# TDRKH – Tudor and KH domain containing, Chlorocebus sabaeus

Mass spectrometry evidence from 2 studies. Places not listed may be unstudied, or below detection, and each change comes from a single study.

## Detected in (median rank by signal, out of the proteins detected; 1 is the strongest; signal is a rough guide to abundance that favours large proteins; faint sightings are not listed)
  Vero E6 cells — #2500 of 6100 (1 study)
  Vero E6 cells (Chlorocebus sabaeus with Severe acute respiratory syndrome coronavirus 2) — #2700 of 6100 (1 study)
  COS-7 cells — #4100 of 7900 (1 study)